# Ckap2 (Cytoskeleton associated protein 2) in Rattus norvegicus

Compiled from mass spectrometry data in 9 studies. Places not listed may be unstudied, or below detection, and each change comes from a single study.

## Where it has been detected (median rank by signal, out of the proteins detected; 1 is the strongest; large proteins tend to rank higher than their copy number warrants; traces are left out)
- cultured neuronal cells; no. 1300 of 6300 (1 study)
- RCS cells; no. 1100 of 3400 (1 study)
- heart primordium; no. 2000 of 7200 (1 study)
- spermatocytes; no. 1900 of 4300 (1 study)
- oligodendrocyte precursor cells; no. 1800 of 3400 (1 study)
- primitive heart tube; no. 3500 of 7100 (1 study)
- INS-1 cells; no. 3200 of 5000 (1 study)
- INS-1E cells; no. 6000 of 10000 (1 study)

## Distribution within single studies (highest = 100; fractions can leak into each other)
- fractions of INS-1E cells: nucleus 100, membranes 66, whole 39, cytoplasm 29

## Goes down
- 1 day of differentiation vs undifferentiated myoblasts, in membrane-enriched fraction of rat L6 myoblast cell line differentiated into myotubes: 1.4x (n=3)
- 3 days of differentiation vs undifferentiated myoblasts, in membrane-enriched fraction of rat L6 myoblast cell line differentiated into myotubes: 2x (n=3)
- 7-day myotubes vs undifferentiated myoblasts, in membrane-enriched fraction of rat L6 myoblast cell line differentiated into myotubes: 1.8x (n=3)
- Torin1 vs untreated, Fam134a knockout, in rat RCS chondrosarcoma cells: 1.7x (n=4)
- Torin1 vs untreated, Fam134a/b/c triple knockout, in rat RCS chondrosarcoma cells: 1.6x (n=4)
- Torin1 vs untreated, Tex264 knockout, in rat RCS chondrosarcoma cells: 1.5x (n=4)

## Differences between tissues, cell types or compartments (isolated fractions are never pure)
- nucleus vs total lysate, in Rattus norvegicus INS-1E cells: 2.5x higher (n=3)

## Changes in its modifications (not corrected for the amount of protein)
- S192 phosphorylation (D3ZPD0): myocardial hypertrophy and fibrosis model vs control, in rat cardiac cells in an in vitro model of myocardial hypertrophy and fibrosis: 2.2x lower (n=3)